3-Guanidinopropionic acid

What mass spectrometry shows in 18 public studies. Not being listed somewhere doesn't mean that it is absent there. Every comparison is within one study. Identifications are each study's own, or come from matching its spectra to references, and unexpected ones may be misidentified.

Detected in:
* liver (Mus musculus)  2 studies
* mother bulb (Corydalis yanhusuo)  1 study
* son bulb (Corydalis yanhusuo)  1 study
* fruit (Eriobotrya japonica)  1 study
* cultured cells (Escherichia coli)  1 study
* urine (Homo sapiens)  1 study
* xenograft tumor (Homo sapiens with Mus musculus)  1 study
* blood plasma (Homo sapiens)  1 study
* blood serum (Homo sapiens)  1 study
* feces (Homo sapiens)  1 study
* IMR-90 cells (Homo sapiens)  1 study
* C2C12 myoblasts (Mus musculus)  1 study
* feces (Mus musculus)  1 study
* blood plasma (Mus musculus)  1 study
* fruit (Prunus armeniaca)  1 study
* blood plasma (Rattus norvegicus)  1 study
* hippocampus (Rattus norvegicus)  1 study
* cortex (Rattus norvegicus)  1 study
* hypothalamus (Rattus norvegicus)  1 study
* gastrocnemius muscle (Rattus norvegicus)  1 study
* skeletal muscle (vastus lateralis) (Rattus norvegicus)  1 study
* heart (Rattus norvegicus)  1 study
* kidney (Rattus norvegicus)  1 study
* adrenal gland (Rattus norvegicus)  1 study
* colon (Rattus norvegicus)  1 study
* spleen (Rattus norvegicus)  1 study
* ovary (Rattus norvegicus)  1 study
* lung (Rattus norvegicus)  1 study
* small intestine (Rattus norvegicus)  1 study
* liver (Rattus norvegicus)  1 study
* brown adipose tissue (Rattus norvegicus)  1 study
* white adipose tissue (Rattus norvegicus)  1 study
* vena cava (Rattus norvegicus)  1 study

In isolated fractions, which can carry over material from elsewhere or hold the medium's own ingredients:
* culture medium (Mesorhizobium sp.)  1 study

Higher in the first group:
* 0.15% MgSO4 vs 0.01% MgSO4, in biofilms of Escherichia coli grown for 72 h in CFA medium: 1.6x (n=5)
* maturity period vs expansion period, in mother bulbs of field-grown Corydalis yanhusuo: 2x (n=3)

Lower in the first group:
* chronic 10% CCl4 vs olive oil control, in liver of mice: 1.7x (n=6)
* acute 1% CCl4 vs olive oil control, in liver of mice: 2.9x (n=6)
* acute 5% CCl4 vs olive oil control, in liver of mice: 4.5x (n=6)